MYO1B (Unconventional myosin-Ib) in Homo sapiens [O43795] (entries 1 to 248 of 993)

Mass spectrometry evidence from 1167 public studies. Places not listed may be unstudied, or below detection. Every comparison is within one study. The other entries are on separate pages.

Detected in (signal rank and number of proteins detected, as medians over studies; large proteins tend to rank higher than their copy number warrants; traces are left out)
- osteoblasts [#48 of 7100 (1 study)]
- N/TERT-1 keratinocytes [#60 of 6900 (1 study)]
- OKF6/TERT1 cells [#59 of 4100 (1 study)]
- HBLAK cells [#56 of 2400 (1 study)]
- cultured breast cell line [#96 of 6900 (1 study)]
- osteosarcoma cells [#100 of 7100 (1 study)]
- bone marrow-derived mesenchymal stromal cells [#34 of 650 (1 study)]
- HaCaT cells (Homo sapiens with Human alphaherpesvirus 1) [#110 of 5800 (1 study)]
- urothelial cells [#120 of 7500 (1 study)]
- A549 cells (Homo sapiens with Simian adenovirus Y25 with Severe acute respiratory syndrome coronavirus 2) [#110 of 6400 (1 study)]
- urothelial cells (Homo sapiens with BK polyomavirus) [#130 of 7500 (1 study)]
- mesangial cells [#130 of 6800 (1 study)]
- bone marrow mesenchymal stem cells [#120 of 5500 (2 studies, 45 to 200)]
- MCF7 and T47D cells [#160 of 7400 (1 study)]
- iPSC-derived neuronal cells [#170 of 7600 (1 study)]
- astrocytes (Homo sapiens with Severe acute respiratory syndrome coronavirus 2) [#140 of 5600 (1 study)]
- iPSC-derived neural cells [#190 of 8300 (1 study)]
- K029A cells [#170 of 6600 (1 study)]
- A549 cells (Homo sapiens with Human adenovirus C serotype 5) [#160 of 5600 (1 study)]
- astrocytes (Homo sapiens with Human immunodeficiency virus 1 with Severe acute respiratory syndrome coronavirus 2) [#160 of 5600 (1 study)]
- GP2d cells [#170 of 6200 (1 study)]
- Huh7 cells (Homo sapiens with SARS coronavirus) [#180 of 6500 (1 study)]
- HFE145 cells [#110 of 2400 (1 study)]
- TIG-3 cells [#200 of 6700 (1 study)]
- alveolar type 2 epithelial cells [#130 of 2600 (1 study)]
- cancer-associated fibroblasts [#210 of 6700 (2 studies, 140 to 280)]
- glomerulus [#110 of 1800 (5 studies, 86 to 400)]
- A549-hACE2 cells (Homo sapiens with Severe acute respiratory syndrome coronavirus 2) [#230 of 6700 (1 study)]
- bone marrow stromal stem cells [#170 of 3700 (1 study)]
- A549-hACE2 cells [#240 of 6700 (1 study)]
- 1BR3-hTERT cells [#260 of 7400 (1 study)]
- SU.86.86 cells [#270 of 7900 (1 study)]
- kidney tubular epithelial cells [#300 of 9200 (1 study)]
- Hep3B2.1-7 cells [#260 of 6600 (1 study)]
- MEL202 R625G-DEG cells [#290 of 7900 (1 study)]
- bronchial epithelial cells (Homo sapiens with Severe acute respiratory syndrome coronavirus 2) [#250 of 5400 (1 study)]
- BPH1 cells [#140 of 1600 (1 study)]
- bronchial epithelial cells (Homo sapiens with Severe acute respiratory syndrome-related coronavirus) [#260 of 5400 (1 study)]
- liver spheroids [#220 of 3700 (2 studies, 170 to 270)]
- organotypic epidermis [#290 of 6700 (1 study)]
- MRC-5 cells (Homo sapiens with Simian adenovirus Y25 with Severe acute respiratory syndrome coronavirus 2) [#280 of 5900 (1 study)]
- N/TERT keratinocytes [#250 of 4700 (1 study)]
- synovial membrane [#310 of 7000 (1 study)]
- SNU-423 cells [#300 of 6600 (1 study)]
- luminal progenitor cells [#290 of 5800 (1 study)]
- valve interstitial cells [#340 of 7600 (1 study)]
- HFFF2 cells [#320 of 6700 (1 study)]
- BJ fibroblasts [#190 of 2500 (1 study)]
- HFFF-TERT fibroblasts (Homo sapiens with Vaccinia virus) [#340 of 6900 (2 studies, 320 to 360)]
- HFFF-TERT fibroblasts [#340 of 6900 (2 studies, 320 to 350)]
- glomeruli [#260 of 4000 (2 studies, 84 to 430)]
- proximal tubular epithelial cells [#330 of 6400 (1 study)]
- Huh7 cells (Homo sapiens with MERS coronavirus) [#350 of 6900 (1 study)]
- HBEC3-KT cells [#290 of 4600 (1 study)]
- Huh7 cells (Homo sapiens with Severe acute respiratory syndrome coronavirus 2) [#330 of 5900 (2 studies, 160 to 490)]
- HCCLM3 cells [#330 of 5800 (1 study)]
- low-grade serous ovarian cancer cells [#260 of 3400 (1 study)]
- Tig120 fibroblasts [#270 of 3500 (1 study)]
- WM239A cells [#400 of 7200 (1 study)]
- iPSC-derived astrocytes (Homo sapiens with JC polyomavirus) [#410 of 7600 (1 study)]
- fibroblasts (Homo sapiens with Murine respirovirus) [#410 of 7300 (1 study)]
- Panc 10.05 cells [#360 of 5500 (1 study)]
- skeletal muscle myotubes [#280 of 3400 (2 studies, 230 to 340)]
- embryoid bodies [#420 of 7200 (1 study)]
- epidermal keratinocytes [#230 of 2100 (2 studies, 220 to 240)]
- KYSE-270 cells [#450 of 8300 (1 study)]
- SCC61 cells [#290 of 3300 (1 study)]
- SW1710 cells [#260 of 2500 (1 study)]
- A549 cells (Homo sapiens with Influenza B virus) [#370 of 5300 (1 study)]
- hepatic stellate cells [#410 of 6400 (1 study)]
- bone marrow mesenchymal stromal cells [#360 of 4800 (2 studies, 300 to 420)]
- A549 cells (Homo sapiens with Influenza A virus) [#440 of 7100 (4 studies, 160 to 1100)]
- iPSC-derived cardioids [#350 of 4600 (1 study)]
- SW1990 cells [#450 of 7000 (1 study)]
- myospheres [#260 of 2500 (1 study)]
- dental pulp stem cells [#350 of 4400 (1 study)]
- NCI-H292 cells [#410 of 6000 (1 study)]
- OECM-1 cells [#440 of 6700 (1 study)]
- SK-N-BE(2) cells (Homo sapiens with Human alphaherpesvirus 3) [#410 of 5600 (1 study)]
- pleura [#410 of 5500 (1 study)]
- limbal epithelial stem cells [#350 of 4100 (1 study)]
- LM2 cells [#480 of 7400 (1 study)]
- ovarian clear cell carcinoma cells [#440 of 6100 (1 study)]
- iPSC-derived cardiac cells [#460 of 6800 (1 study)]
- lentoid bodies [#520 of 8700 (1 study)]
- JSQ-3 cells [#320 of 3300 (1 study)]
- DKFZ-BT66 cells [#430 of 5700 (1 study)]
- bronchial epithelial cells [#340 of 3600 (2 studies, 270 to 420)]
- embryonic stem cells [#500 of 7100 (6 studies, 340 to 3800)]
- fibroblasts [#450 of 5700 (6 studies, 320 to 1000)]
- urothelial tumor cells [#370 of 3700 (1 study)]
- LS180 cells [#630 of 11000 (1 study)]
- BJ-5ta cells [#480 of 6400 (1 study)]
- pancreatic neuroendocrine neoplasm [#510 of 7000 (1 study)]
- UPMD2 cells [#340 of 3200 (1 study)]
- renal proximal tubular epithelial cells [#530 of 7500 (1 study)]
- gingival fibroblasts (Homo sapiens with Human alphaherpesvirus 1) [#440 of 5200 (1 study)]
- MDA-MB-468 cells [#470 of 5600 (5 studies, 160 to 1600)]
- A549 cells [#500 of 6200 (30 studies, middle half 260 to 860)]
- SCC13 cells [#420 of 4400 (1 study)]
- cervical squamous cell carcinoma cells [#510 of 6300 (1 study)]
- SK-N-BE(2) cells [#520 of 6600 (2 studies, 400 to 640)]
- AC16 cells (Homo sapiens with Severe acute respiratory syndrome coronavirus 2) [#430 of 4400 (1 study)]
- bladder cancer cell lines [#450 of 4900 (1 study)]
- NB1 cells [#590 of 8300 (2 studies, 120 to 1100)]
- nasal mucosa [#410 of 4000 (1 study)]
- HLE-B3 cells [#450 of 4600 (1 study)]
- urothelial tumoroids [#410 of 3800 (1 study)]
- 293T cells (Homo sapiens with Severe acute respiratory syndrome coronavirus 2) [#570 of 7600 (1 study)]
- renal proximal tubular epithelial cells (Homo sapiens with BK polyomavirus) [#570 of 7500 (1 study)]
- Caco-2 cells (Homo sapiens with Severe acute respiratory syndrome coronavirus 2) [#470 of 5100 (4 studies, 260 to 960)]
- BxPC-3 cells [#380 of 3300 (3 studies, 380 to 400)]
- colorectal cancer organoids [#530 of 6200 (3 studies, 290 to 920)]
- HFFF-TERT fibroblasts (Homo sapiens with human cytomegalovirus) [#520 of 5800 (1 study)]
- OMM2.3 cells [#390 of 3300 (1 study)]
- A-498 cells [#590 of 7400 (1 study)]
- HSMM-C3 cells [#440 of 4100 (1 study)]
- synovial fibroblasts [#540 of 6000 (1 study)]
- hepatocytes [#410 of 3500 (7 studies, 260 to 1000)]
- PeTa cells [#420 of 3700 (1 study)]
- WaGa cells (Homo sapiens with Merkel cell polyomavirus) [#450 of 4200 (1 study)]
- 1411H cells [#320 of 2100 (1 study)]
- SK-N-BE(2)-C cells [#480 of 4700 (1 study)]
- fibroblasts (Homo sapiens with Human betaherpesvirus 5) [#590 of 6900 (1 study)]
- SCaBER cells [#530 of 5400 (1 study)]
- Hs 578T cells [#540 of 5600 (2 studies, 280 to 790)]
- placental villi (Homo sapiens with Zika virus) [#410 of 3200 (1 study)]
- epithelium overlying fibroblastic foci [#360 of 2500 (1 study)]
- COR-L24 cells [#670 of 8500 (1 study)]
- HFFF-TERT fibroblasts (Homo sapiens with Human betaherpesvirus 5) [#610 of 7000 (2 studies, 470 to 740)]
- SNU-C5 cells (Homo sapiens with Escherichia coli) [#700 of 9100 (1 study)]
- ES-2 cells [#510 of 4800 (1 study)]
- pancreatic islets [#500 of 4700 (3 studies, 280 to 620)]
- skin fibroblasts [#460 of 3900 (10 studies, middle half 320 to 890)]
- SH-SY5Y cells [#630 of 7100 (16 studies, middle half 300 to 810)]
- PL45 cells [#380 of 2500 (1 study)]
- SK-N-SH cells [#440 of 3300 (1 study)]
- mesenchymal stem cells [#530 of 4800 (4 studies, 190 to 770)]
- HFFF2 cells (Homo sapiens with Human betaherpesvirus 5) [#630 of 6800 (1 study)]
- HGEK-16 gingival keratinocytes (Homo sapiens with Aggregatibacter actinomycetemcomitans) [#440 of 3300 (1 study)]
- SF188 cells [#400 of 2800 (1 study)]
- BE(2)-C cells [#570 of 5400 (2 studies, 390 to 740)]
- placental villi [#440 of 3200 (1 study)]
- BT-549 cells [#590 of 5900 (4 studies, 130 to 870)]
- A549 cells (Homo sapiens with Severe acute respiratory syndrome coronavirus 2) [#490 of 4100 (4 studies, 280 to 1000)]
- KCNR cells [#720 of 8700 (1 study)]
- BT-20 cells [#610 of 6000 (2 studies, 57 to 1200)]
- A431 cells [#700 of 7900 (3 studies, 280 to 740)]
- RH36 cells [#520 of 4300 (1 study)]
- D283 Med cells [#770 of 9600 (1 study)]
- myoblasts (Homo sapiens with Zika virus) [#460 of 3300 (1 study)]
- MDA-MB-231-LM2 cells [#600 of 5600 (1 study)]
- nasal epithelium ALI culture [#530 of 4300 (1 study)]
- astrocytes [#520 of 4000 (3 studies, 140 to 980)]
- medulloblastoma tumor [#750 of 8300 (1 study)]
- SNU-C5 cells [#740 of 8000 (1 study)]
- dermal microvascular endothelial cells [#680 of 6700 (2 studies, 220 to 1100)]
- HGEK-16 gingival keratinocytes (Homo sapiens with Aggregatibacter aphrophilus) [#480 of 3300 (1 study)]
- neuroblastoma cells [#520 of 3800 (1 study)]
- podocytes [#430 of 2700 (2 studies, 410 to 450)]
- RT-112 cells [#430 of 2600 (2 studies, 100 to 750)]
- HaCaT cells [#410 of 2300 (10 studies, middle half 320 to 650)]
- SUM159PT cells [#630 of 5600 (6 studies, 79 to 2100)]
- SK-N-SH cells (Homo sapiens with Japanese encephalitis virus) [#480 of 3200 (1 study)]
- myotubes [#430 of 2500 (3 studies, 330 to 1200)]
- SQ20B cells [#480 of 3200 (1 study)]
- Huh7 cells [#710 of 6900 (13 studies, middle half 470 to 1500)]
- bone marrow stromal cells [#450 of 2800 (2 studies, 270 to 630)]
- MAST109 cells [#800 of 8700 (1 study)]
- nasal epithelium ALI culture (Homo sapiens with Severe acute respiratory syndrome coronavirus 2) [#560 of 4300 (1 study)]
- striatum [#250 of 840 (1 study)]
- meibomian gland carcinoma cells [#530 of 3800 (1 study)]
- melanoma [#740 of 7300 (3 studies, 640 to 3300)]
- pancreatic duct-like organoids [#630 of 5200 (2 studies, 410 to 840)]
- HK-2 cells (Homo sapiens with Severe acute respiratory syndrome coronavirus 2) [#580 of 4300 (1 study)]
- low-grade serous ovarian carcinoma cell lines [#650 of 5500 (1 study)]
- SK-HEP-1 cells [#530 of 3600 (1 study)]
- keratinocytes [#560 of 4100 (6 studies, 93 to 650)]
- HCC827 cells [#590 of 4500 (2 studies, 570 to 620)]
- HGEK-16 gingival keratinocytes (Homo sapiens with Aggregatibacter aphrophilus with Aggregatibacter actinomycetemcomitans) [#510 of 3300 (1 study)]
- LS1034 cells [#790 of 7900 (1 study)]
- myoblasts [#460 of 2700 (2 studies, 440 to 480)]
- Merkel cell carcinoma xenograft tumor (Homo sapiens with Mus musculus) [#920 of 11000 (1 study)]
- MKN45 cells [#440 of 2400 (1 study)]
- HPDE cells [#450 of 2500 (1 study)]
- stem cell-derived cerebral organoids [#670 of 5600 (1 study)]
- THP-1 macrophages (Homo sapiens with Vaccinia virus) [#770 of 7200 (1 study)]
- fibroblastic foci [#470 of 2700 (1 study)]
- prostate cancer cells [#770 of 7100 (3 studies, 270 to 2300)]
- MCF7-TR cells [#510 of 3100 (1 study)]
- BLM cells [#810 of 7700 (1 study)]
- RD cells [#810 of 7700 (2 studies, 660 to 960)]
- PNT1A cells [#680 of 5300 (1 study)]
- MRC-5 cells [#560 of 3500 (3 studies, 210 to 560)]
- hepatocyte spheroids [#530 of 3200 (3 studies, 420 to 580)]
- Mast97 cells [#880 of 8700 (1 study)]
- C-28/I2 cells [#580 of 3800 (1 study)]
- SK-N-SH cells (Homo sapiens with Severe acute respiratory syndrome coronavirus 2) [#650 of 4600 (1 study)]
- primary hepatocytes [#670 of 4900 (3 studies, 91 to 740)]
- SK-N-SH cells (Homo sapiens with West Nile virus) [#540 of 3200 (1 study)]
- skin organoid epidermis [#820 of 7100 (1 study)]
- HFF-1 cells (Homo sapiens with Human betaherpesvirus 5) [#700 of 5100 (1 study)]
- liver [#670 of 4700 (21 studies, middle half 440 to 760)]
- HUVEC-CS cells [#760 of 5900 (1 study)]
- medial ganglionic eminence [#270 of 760 (1 study)]
- GSC456 glioblastoma stem cells [#830 of 7000 (1 study)]
- Huh1 cells [#760 of 5900 (2 studies, 380 to 1100)]
- SK-MEL-28 cells [#840 of 7000 (2 studies, 760 to 920)]
- trophoblast stem cells [#720 of 5200 (2 studies, 370 to 1100)]
- CHME3 cells [#620 of 3800 (1 study)]
- SK-MEL-2 cells [#900 of 8000 (1 study)]
- medulloblastoma [#880 of 7700 (2 studies, 730 to 1000)]
- fibroblasts (Homo sapiens with human cytomegalovirus) [#830 of 6600 (1 study)]
- esophagus [#780 of 5800 (3 studies, 600 to 1400)]
- PSN1 cells [#970 of 8900 (1 study)]
- MCF10A cells [#600 of 3400 (11 studies, middle half 410 to 780)]
- A431/CCKBR cells [#610 of 3500 (1 study)]
- uterosacral ligament [#310 of 870 (1 study)]
- SiHa cells (Homo sapiens with Human papillomavirus type 16) [#660 of 3900 (1 study)]
- HGEK-16 gingival keratinocytes [#590 of 3100 (1 study)]
- BT-474 cells [#820 of 5800 (4 studies, 170 to 1900)]
- lateral ganglionic eminence [#300 of 770 (1 study)]
- PC-3 cells [#770 of 5200 (9 studies, middle half 600 to 860)]
- SK-MEL-147 cells [#960 of 8000 (1 study)]
- MCF7 cells [#730 of 4600 (31 studies, middle half 470 to 1300)]
- CuFi-5 cells [#650 of 3700 (1 study)]
- SGBS preadipocytes [#550 of 2600 (1 study)]
- SW48 cells [#630 of 3400 (1 study)]
- SKOV3-IP1 cells [#860 of 6300 (1 study)]
- A549-ACE2 cells (Homo sapiens with Severe acute respiratory syndrome-related coronavirus) [#830 of 5700 (1 study)]
- GAMG cells [#920 of 7000 (2 studies, 820 to 1000)]
- A549-ACE2 cells [#830 of 5700 (3 studies, 260 to 1600)]
- colon goblet cells [#910 of 6800 (1 study)]
- PC-3 and PC-3M cells [#570 of 2600 (1 study)]
- A549-ACE2 cells (Homo sapiens with Severe acute respiratory syndrome coronavirus 2) [#840 of 5700 (3 studies, 250 to 1500)]
- ABC-1 cells [#640 of 3300 (1 study)]
- HPNE cells [#790 of 4900 (1 study)]
- NCI-H838 cells [#630 of 3100 (1 study)]
- hESC-derived organoids [#960 of 7200 (1 study)]
- olfactory neuroepithelial cells [#620 of 2900 (1 study)]
- HepAD38 cells [#760 of 4400 (1 study)]
- cultured adipocytes [#890 of 6000 (1 study)]
- craniopharyngioma [#690 of 3600 (1 study)]
- endothelial cells [#760 of 4300 (1 study)]
- DLD-1 cells [#720 of 3800 (9 studies, middle half 640 to 860)]
- tumor [#920 of 6200 (1 study)]
- 3D intestinal model [#380 of 1100 (1 study)]
- honeycomb cyst airway [#700 of 3500 (1 study)]